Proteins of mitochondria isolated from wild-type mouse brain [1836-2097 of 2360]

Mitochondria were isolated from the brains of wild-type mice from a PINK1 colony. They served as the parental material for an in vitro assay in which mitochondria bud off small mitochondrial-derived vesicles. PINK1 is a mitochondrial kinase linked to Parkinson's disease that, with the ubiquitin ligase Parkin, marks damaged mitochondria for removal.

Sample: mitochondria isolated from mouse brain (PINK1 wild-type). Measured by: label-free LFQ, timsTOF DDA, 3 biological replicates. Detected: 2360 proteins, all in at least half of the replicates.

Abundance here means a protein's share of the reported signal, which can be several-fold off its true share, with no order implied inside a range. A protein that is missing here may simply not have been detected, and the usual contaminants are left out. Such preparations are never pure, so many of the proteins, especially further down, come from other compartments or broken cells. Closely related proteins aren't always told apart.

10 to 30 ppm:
Abi3 (ABI gene family member 3): annotated in: cytoplasm; Actn2 (Alpha-actinin-2): annotated in: cytoplasm and myofibril; Adam10 (Disintegrin and metalloproteinase domain-containing protein 10): annotated in: cell membrane and Golgi; Ado (2-aminoethanethiol dioxygenase); Afdn (Afadin): annotated in: cell junction and adherens junction; Agfg1 (Arf-GAP domain and FG repeat-containing protein 1): annotated in: nucleus and cytoplasmic vesicle; Ak5 (Adenylate kinase isoenzyme 5): annotated in: cytoplasm; Amt (Aminomethyltransferase, mitochondrial): annotated in: mitochondrion; Anxa2 (Annexin A2): annotated in: secreted and extracellular space; Anxa3 (Annexin A3); Ap1g1 (AP-1 complex subunit gamma-1): annotated in: Golgi and cytoplasmic vesicle; Apmap (Adipocyte plasma membrane-associated protein): annotated in: membrane; Appl2 (DCC-interacting protein 13-beta): annotated in: early endosome membrane and nucleus; Arcn1 (Coatomer subunit delta): annotated in: cytoplasm and Golgi; Arfgef2 (Brefeldin A-inhibited guanine nucleotide-exchange protein 2): annotated in: cytoplasm and membrane; Arfip2 (Arfaptin-2): annotated in: Golgi; Arhgap26 (Rho GTPase-activating protein 26): annotated in: cell junction and focal adhesion; Asap1 (Arf-GAP with SH3 domain, ANK repeat and PH domain-containing protein 1): annotated in: cytoplasm and membrane; Ass1 (Argininosuccinate synthase): annotated in: cytoplasm and cytosol; Atxn2l (Ataxin-2-like protein): annotated in: membrane and cytoplasm; Bcap31 (B-cell receptor-associated protein 31): annotated in: endoplasmic reticulum; Bcr (Breakpoint cluster region protein): annotated in: postsynaptic density and cell projection; Cacna1e (Voltage-dependent R-type calcium channel subunit alpha-1E): annotated in: membrane; Cacybp (Calcyclin-binding protein): annotated in: nucleus and cytoplasm; Camk4 (Calcium/calmodulin-dependent protein kinase type IV): annotated in: cytoplasm and nucleus.
Carhsp1 (Calcium-regulated heat stable protein 1): annotated in: cytoplasm and p-body; Ccdc51 (Mitochondrial potassium channel): annotated in: mitochondrion; Cd82 (CD82 antigen): annotated in: cell membrane and cytoplasmic vesicle; Cdc42ep1 (Cdc42 effector protein 1): annotated in: endomembrane system and cytoplasm; Chchd1 (Small ribosomal subunit protein mS37): annotated in: mitochondrion and nucleus; Chordc1 (Cysteine and histidine-rich domain-containing protein 1); Cit (Citron Rho-interacting kinase): annotated in: cytoplasm; Ckmt2 (Creatine kinase S-type, mitochondrial): annotated in: mitochondrion; Clptm1 (Putative lipid scramblase CLPTM1): annotated in: membrane; Clpx (ATP-dependent clpX-like chaperone, mitochondrial): annotated in: mitochondrion; Clstn1 (Calsyntenin-1): annotated in: postsynaptic cell membrane and endoplasmic reticulum; Cmc1 (COX assembly mitochondrial protein homolog): annotated in: mitochondrion; Cmtm5 (CKLF-like MARVEL transmembrane domain-containing protein 5): annotated in: membrane; Cnksr2 (Connector enhancer of kinase suppressor of ras 2): annotated in: cytoplasm and membrane; Cnpy3 (Protein canopy homolog 3): annotated in: endoplasmic reticulum; Comt (Catechol O-methyltransferase): annotated in: cytoplasm and cell membrane; Cope (Coatomer subunit epsilon): annotated in: cytoplasm and Golgi; Copz1 (Coatomer subunit zeta-1): annotated in: cytoplasm and Golgi; Coro2b (Coronin-2B): annotated in: cytoplasm and cytoskeleton; Cox15 (Heme A synthase COX15): annotated in: mitochondrion; Cox20 (Cytochrome c oxidase assembly protein COX20, mitochondrial): annotated in: mitochondrion; Cpne1 (Copine-1): annotated in: nucleus and cytoplasm; Cpne2 (Copine-2): annotated in: cytoplasm and nucleus; Csnk1d/Csnk1e (Casein kinase I isoform delta): annotated in: cytoplasm and nucleus; Cstb (Cystatin-B): annotated in: cytoplasm.
Ctsf (Cathepsin F): annotated in: lysosome; Cul2 (Cullin-2): annotated in: nucleus; Cyb5a (Cytochrome b5): annotated in: endoplasmic reticulum and microsome membrane; Cyld (Ubiquitin carboxyl-terminal hydrolase CYLD): annotated in: cytoplasm and perinuclear region; Dag1 (Dystroglycan 1): annotated in: secreted and extracellular space; Dagla (Diacylglycerol lipase-alpha): annotated in: cell membrane and cell projection; Dclk2 (Serine/threonine-protein kinase DCLK2): annotated in: cytoplasm and cytoskeleton; Ddc (Aromatic-L-amino-acid decarboxylase); Ddx6 (Probable ATP-dependent RNA helicase DDX6): annotated in: cytoplasm and p-body; Denr (Density-regulated protein): annotated in: cytoplasm; Dhrs7b (Dehydrogenase/reductase SDR family member 7B): annotated in: endoplasmic reticulum; Dlgap2 (Disks large-associated protein 2): annotated in: cell membrane and postsynaptic density; Dlgap3 (Disks large-associated protein 3): annotated in: cell membrane and postsynaptic density; Dmac2l (ATP synthase subunit s, mitochondrial): annotated in: mitochondrion; Dnajc13 (DnaJ heat shock protein family (Hsp40) member C13); Dpp7 (Dipeptidyl peptidase 2): annotated in: lysosome and cytoplasmic vesicle; Dst (Dystonin): annotated in: cytoplasm and cytoskeleton; Dtna (Dystrobrevin alpha): annotated in: cytoplasm and synapse; Dtymk (Thymidylate kinase); Eif3a (Eukaryotic translation initiation factor 3 subunit A): annotated in: cytoplasm and cytoskeleton; Eif3l (Eukaryotic translation initiation factor 3 subunit L): annotated in: cytoplasm; Eif5 (Eukaryotic translation initiation factor 5): annotated in: cytoplasm; Elmod1 (ELMO domain-containing protein 1); Emb (Embigin): annotated in: cell membrane and synapse; Emc8 (ER membrane protein complex subunit 8): annotated in: endoplasmic reticulum.
Emd (Emerin): annotated in: nucleus; Enoph1 (Enolase-phosphatase E1): annotated in: cytoplasm and nucleus; Ephb2 (Ephrin type-B receptor 2): annotated in: cell membrane and cell projection; Exoc1 (Exocyst complex component 1): annotated in: midbody and midbody ring; Exoc7 (Exocyst complex component 7): annotated in: cytoplasm and cytosol; Fah (Fumarylacetoacetase); FAM120A (Constitutive coactivator of PPAR-gamma-like protein 1): annotated in: cytoplasm and cell membrane; Fam131b (Protein FAM131B); Farsb (Phenylalanine--tRNA ligase beta subunit): annotated in: cytoplasm; Fdps (Farnesyl pyrophosphate synthase): annotated in: cytoplasm; Fdx2 (Ferredoxin-2, mitochondrial): annotated in: mitochondrion; Flad1 (FAD synthase): annotated in: cytoplasm; Fn3krp (Ketosamine-3-kinase); Fnbp1 (Formin-binding protein 1): annotated in: cytoplasm and cytoskeleton; Frrs1l (DOMON domain-containing protein FRRS1L): annotated in: cell membrane and synapse; Fth1 (Ferritin heavy chain): annotated in: cytoplasm and cytoplasmic vesicle; Gak (Cyclin-G-associated kinase): annotated in: cytoplasm and perinuclear region; Gamt (Guanidinoacetate N-methyltransferase): annotated in: cell projection and microvillus; Gas7 (Growth arrest-specific protein 7): annotated in: cytoplasm; Gatb (Glutamyl-tRNA(Gln) amidotransferase subunit B, mitochondrial): annotated in: mitochondrion; Gba1 (Lysosomal acid glucosylceramidase): annotated in: lysosome; Gfra2 (GDNF family receptor alpha-2): annotated in: cell membrane; Gmppb (Mannose-1-phosphate guanylyltransferase catalytic subunit beta): annotated in: cytoplasm; Gnpda1 (Glucosamine-6-phosphate deaminase 1): annotated in: cytoplasm; Gns (N-acetylglucosamine-6-sulfatase): annotated in: lysosome.
Gorasp2 (Golgi reassembly-stacking protein 2): annotated in: Golgi and endoplasmic reticulum; Gpc1 (Glypican-1): annotated in: cell membrane and endosome; Gprc5b (G-protein coupled receptor family C group 5 member B): annotated in: cell membrane and cytoplasmic vesicle membrane; Gps1 (COP9 signalosome complex subunit 1): annotated in: cytoplasm and nucleus; Gpt2 (Alanine aminotransferase 2); Gsk3a (Glycogen synthase kinase-3 alpha); Gspt1 (Eukaryotic peptide chain release factor GTP-binding subunit ERF3A); Gsta4 (Glutathione S-transferase A4): annotated in: cytoplasm; Hapln1 (Hyaluronan and proteoglycan link protein 1): annotated in: secreted and extracellular space; Hapln4 (Hyaluronan and proteoglycan link protein 4): annotated in: secreted and extracellular space; Hnrnpd (Heterogeneous nuclear ribonucleoprotein D0): annotated in: nucleus and cytoplasm; Homer2 (Homer protein homolog 2): annotated in: cytoplasm and cell membrane; Hscb (Iron-sulfur cluster co-chaperone protein HscB): annotated in: cytoplasm and mitochondrion; Hsd17b11 (Estradiol 17-beta-dehydrogenase 11): annotated in: endoplasmic reticulum and lipid droplet; Huwe1 (E3 ubiquitin-protein ligase HUWE1): annotated in: cytoplasm and nucleus; Igsf21 (Immunoglobulin superfamily member 21): annotated in: postsynaptic cell membrane; Inpp4a (Inositol polyphosphate-4-phosphatase type I A): annotated in: early endosome membrane and recycling endosome membrane; Ipo7 (Importin-7): annotated in: cytoplasm and nucleus; Itgb2 (Integrin beta-2): annotated in: cell membrane and membrane raft; Itm2c (Integral membrane protein 2C): annotated in: lysosome and cell membrane; Kbtbd11 (Kelch repeat and BTB domain-containing protein 11); Kpna3 (Importin subunit alpha-4): annotated in: cytoplasm and nucleus; Kpna6 (Importin subunit alpha-7): annotated in: cytoplasm; Lgmn (Legumain): annotated in: lysosome; Lman2 (Vesicular integral-membrane protein VIP36): annotated in: Golgi.
Lss (Lanosterol synthase): annotated in: endoplasmic reticulum; Lypla2 (Acyl-protein thioesterase 2): annotated in: cytoplasm; Magi1 (Membrane-associated guanylate kinase, WW and PDZ domain-containing protein 1): annotated in: cytoplasm and cell membrane; Mapk8ip3 (C-Jun-amino-terminal kinase-interacting protein 3): annotated in: cytoplasm and Golgi; Mark2 (Serine/threonine-protein kinase MARK2): annotated in: cell membrane and lateral cell membrane; Mars2 (Methionine--tRNA ligase, mitochondrial): annotated in: mitochondrion; Mien1 (Migration and invasion enhancer 1): annotated in: cytoplasm and cytosol; Mmaa (Methylmalonic aciduria type A homolog, mitochondrial): annotated in: mitochondrion and cytoplasm; Mob4 (MOB-like protein phocein): annotated in: cytoplasm and perinuclear region; Mogs (Mannosyl-oligosaccharide glucosidase): annotated in: endoplasmic reticulum; Mrpl15 (Large ribosomal subunit protein uL15m): annotated in: mitochondrion; Mrpl23 (Large ribosomal subunit protein uL23m): annotated in: mitochondrion; Mrpl41 (Large ribosomal subunit protein mL41): annotated in: mitochondrion; Mrpl46 (Large ribosomal subunit protein mL46): annotated in: mitochondrion; Mrpl49 (Large ribosomal subunit protein mL49): annotated in: mitochondrion; Mrpl50 (Large ribosomal subunit protein mL50): annotated in: mitochondrion; Mrpl58 (Large ribosomal subunit protein mL62): annotated in: mitochondrion; Mrps17 (Small ribosomal subunit protein uS17m): annotated in: mitochondrion; Mrps31 (Small ribosomal subunit protein mS31): annotated in: mitochondrion; Mrps5 (Small ribosomal subunit protein uS5m): annotated in: mitochondrion; Mrs2 (Magnesium transporter MRS2 homolog, mitochondrial): annotated in: mitochondrion; Msra (Mitochondrial peptide methionine sulfoxide reductase): annotated in: mitochondrion and cytoplasm; Mterf2 (Transcription termination factor 2, mitochondrial): annotated in: mitochondrion; Mtmr1 (Phosphatidylinositol-3-phosphate phosphatase MTMR1): annotated in: cell membrane and cytoplasm; Nbea (Neurobeachin): annotated in: membrane and endomembrane system.
Ncan (Neurocan core protein): annotated in: secreted; Nckipsd (NCK-interacting protein with SH3 domain): annotated in: nucleus; Ndufaf5 (Arginine-hydroxylase NDUFAF5, mitochondrial): annotated in: mitochondrion; Nedd4 (E3 ubiquitin-protein ligase NEDD4): annotated in: cytoplasm and nucleus; Nmral1 (NmrA-like family domain-containing protein 1): annotated in: cytoplasm and perinuclear region; Nol3 (Nucleolar protein 3): annotated in: cytoplasm and mitochondrion; Oxsr1 (Serine/threonine-protein kinase OSR1): annotated in: cytoplasm; Pdap1 (28 kDa heat- and acid-stable phosphoprotein); Pde1a (Dual specificity calcium/calmodulin-dependent 3',5'-cyclic nucleotide phosphodiesterase 1A): annotated in: cell projection and cilium; Pef1 (Peflin): annotated in: cytoplasm and endoplasmic reticulum; Pgm3 (Phosphoacetylglucosamine mutase); Phactr1 (Phosphatase and actin regulator 1): annotated in: cytoplasm and synapse; Pkp4 (Plakophilin-4): annotated in: cell junction and desmosome; Plcd1 (1-phosphatidylinositol 4,5-bisphosphate phosphodiesterase delta-1); Plcxd3 (PI-PLC X domain-containing protein 3): annotated in: cytoplasm; Plgrkt (Plasminogen receptor (KT)): annotated in: cell membrane; Plin3 (Perilipin-3): annotated in: lipid droplet and endosome membrane; Plxnb2 (Plexin-B2): annotated in: cell membrane; Ppp1r2 (Protein phosphatase inhibitor 2); Ppp6c (Serine/threonine-protein phosphatase 6 catalytic subunit): annotated in: mitochondrion and cytoplasm; Preb (Guanine nucleotide-exchange factor SEC12): annotated in: endoplasmic reticulum and nucleus; Prmt8 (Protein arginine N-methyltransferase 8): annotated in: cell membrane; Prps2 (Ribose-phosphate pyrophosphokinase 2); Prpsap1 (Phosphoribosyl pyrophosphate synthase-associated protein 1); Psmb2 (Proteasome subunit beta type-2): annotated in: cytoplasm and nucleus.
Psmc5 (26S proteasome regulatory subunit 8): annotated in: cytoplasm and nucleus; Psmd13 (26S proteasome non-ATPase regulatory subunit 13); Psmd5 (26S proteasome non-ATPase regulatory subunit 5); Psmd9 (26S proteasome non-ATPase regulatory subunit 9); Psme1 (Proteasome activator complex subunit 1); Ralb (Ras-related protein Ral-B): annotated in: cell membrane and midbody; Rapgef2 (Rap guanine nucleotide exchange factor 2): annotated in: cytoplasm and perinuclear region; Rexo2 (Oligoribonuclease, mitochondrial): annotated in: mitochondrion and cytoplasm; Rgs10 (Regulator of G-protein signaling 10): annotated in: cytoplasm and cytosol; Rgs7bp (Regulator of G-protein signaling 7-binding protein): annotated in: nucleus and cytoplasm; Rpl29 (Large ribosomal subunit protein eL29): annotated in: cytoplasm; Rps15 (Small ribosomal subunit protein uS19): annotated in: cytoplasm; Rragc/Rragd (Ras-related GTP-binding protein C): annotated in: cytoplasm and nucleus; Ruvbl2 (RuvB-like 2): annotated in: nucleus and nucleoplasm; Ryr2 (Ryanodine receptor 2): annotated in: sarcoplasmic reticulum membrane; Scn2b (Sodium channel regulatory subunit beta-2): annotated in: cell membrane and cell projection; Sco1 (Protein SCO1 homolog, mitochondrial): annotated in: mitochondrion; Sec23a (Protein transport protein Sec23A): annotated in: cytoplasmic vesicle and copii-coated vesicle membrane; Sec24c (SEC24 homolog C, COPII coat complex component); Sec31a (Protein transport protein Sec31A): annotated in: cytoplasm and cytoplasmic vesicle; Sec61b (Protein transport protein Sec61 subunit beta): annotated in: endoplasmic reticulum; Selenbp1/Selenbp2 (Methanethiol oxidase): annotated in: nucleus and cytoplasm; Serpinb6 (Serpin B6): annotated in: cytoplasm; Sh3gl3 (Endophilin-A3): annotated in: cytoplasm and early endosome membrane; Sirt3 (NAD-dependent protein deacetylase sirtuin-3): annotated in: mitochondrion and cytoplasm.
Slc17a6 (Vesicular glutamate transporter 2): annotated in: cytoplasmic vesicle and secretory vesicle; Slc25a46 (Mitochondrial outer membrane protein SLC25A46): annotated in: mitochondrion; Slc6a7 (Sodium-dependent proline transporter): annotated in: synaptic cell membrane; Smap1 (Stromal membrane-associated protein 1): annotated in: cell membrane; Snapin (SNARE-associated protein Snapin): annotated in: membrane and cytoplasm; Snx12 (Sorting nexin-12): annotated in: membrane; Snx6 (Sorting nexin-6): annotated in: early endosome membrane and cytoplasmic vesicle; Sorbs1 (Sorbin and SH3 domain-containing protein 1): annotated in: cell junction and adherens junction; Sorl1 (Sortilin-related receptor): annotated in: Golgi and endosome membrane; Sort1 (Sortilin): annotated in: Golgi and endosome membrane; Spock2 (Testican-2): annotated in: secreted and extracellular space; Spryd4 (SPRY domain-containing protein 4); Srm (Spermidine synthase); Strn3 (Striatin-3): annotated in: cytoplasm and membrane; Tars1 (Threonine--tRNA ligase 1, cytoplasmic): annotated in: cytoplasm; Tars2 (Threonine--tRNA ligase, mitochondrial): annotated in: mitochondrion; Tenm2 (Teneurin-2): annotated in: cell membrane and presynaptic cell membrane; Thop1 (Thimet oligopeptidase): annotated in: cytoplasm; Tiprl (TIP41-like protein): annotated in: cytoplasm; Tm9sf4 (Transmembrane 9 superfamily member 4): annotated in: membrane and Golgi; Tmed4 (Transmembrane emp24 domain-containing protein 4): annotated in: endoplasmic reticulum; Tmem163 (Transmembrane protein 163): annotated in: cytoplasmic vesicle and secretory vesicle; Tnpo2 (Transportin-2): annotated in: cytoplasm and nucleus; Tom1 (Target of Myb1 membrane trafficking protein): annotated in: cytoplasm and endosome membrane; Triap1 (TP53-regulated inhibitor of apoptosis 1): annotated in: mitochondrion.
Trim9 (E3 ubiquitin-protein ligase TRIM9): annotated in: cytoplasm and cell projection; Trp53i11 (Tumor protein p53-inducible protein 11): annotated in: membrane; Ttyh3 (Protein tweety homolog 3): annotated in: cell membrane; Twf2 (Twinfilin-2): annotated in: cytoplasm and cytoskeleton; Ubap2l (Ubiquitin-associated protein 2-like): annotated in: nucleus and chromosome; Upf1 (Regulator of nonsense transcripts 1): annotated in: cytoplasm and p-body; Vbp1 (Prefoldin subunit 3): annotated in: cytoplasm and nucleus; Vcam1 (Vascular cell adhesion protein 1): annotated in: cell membrane and secreted; Vps11 (Vacuolar protein sorting-associated protein 11 homolog): annotated in: late endosome membrane and lysosome; Vps16 (Vacuolar protein sorting-associated protein 16 homolog): annotated in: late endosome membrane and lysosome; Vwa5a (von Willebrand factor A domain-containing protein 5A); Wars2 (Tryptophan--tRNA ligase, mitochondrial): annotated in: mitochondrion; Wasf3 (Actin-binding protein WASF3): annotated in: cytoplasm and cytoskeleton; Wdfy1 (WD repeat and FYVE domain-containing protein 1): annotated in: early endosome; Wdr13 (WD repeat-containing protein 13): annotated in: nucleus; Xpnpep1 (Xaa-Pro aminopeptidase 1): annotated in: cytoplasm and cytosol; Xpnpep3 (Xaa-Pro aminopeptidase 3): annotated in: mitochondrion and cytoplasm; Yme1l1 (ATP-dependent zinc metalloprotease YME1L1): annotated in: mitochondrion.

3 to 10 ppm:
Adgrl1 (Adhesion G protein-coupled receptor L1): annotated in: cell membrane and cell projection; Adsl (Adenylosuccinate lyase); Ap3s1 (AP-3 complex subunit sigma-1): annotated in: Golgi and cytoplasmic vesicle membrane; Camkk1 (Calcium/calmodulin-dependent protein kinase kinase 1): annotated in: cytoplasm and nucleus; Cep170b (Centrosomal protein of 170 kDa protein B): annotated in: cytoplasm and cytoskeleton; Dctn3 (Dynactin subunit 3): annotated in: cytoplasm and cytoskeleton; G3bp1 (Ras GTPase-activating protein-binding protein 1): annotated in: cytoplasm and cytosol; Gnl1 (Guanine nucleotide-binding protein-like 1); Gripap1 (GRIP1-associated protein 1): annotated in: early endosome membrane and recycling endosome membrane; Hmgcs1 (Hydroxymethylglutaryl-CoA synthase, cytoplasmic): annotated in: cytoplasm; Mipep (Mitochondrial intermediate peptidase): annotated in: mitochondrion; Mrpl4 (Large ribosomal subunit protein uL4m): annotated in: mitochondrion; Mrpl45 (Large ribosomal subunit protein mL45): annotated in: mitochondrion; Mt2 (Metallothionein-2); Tceal3 (Transcription elongation factor A protein-like 3): annotated in: nucleus; Tmem263 (Transmembrane protein 263): annotated in: membrane.
Usp30 (Ubiquitin carboxyl-terminal hydrolase 30): annotated in: mitochondrion; Vcpip1 (Deubiquitinating protein VCPIP1): annotated in: nucleus and cytoplasm; Wbp2 (WW domain-binding protein 2): annotated in: cytoplasm and nucleus.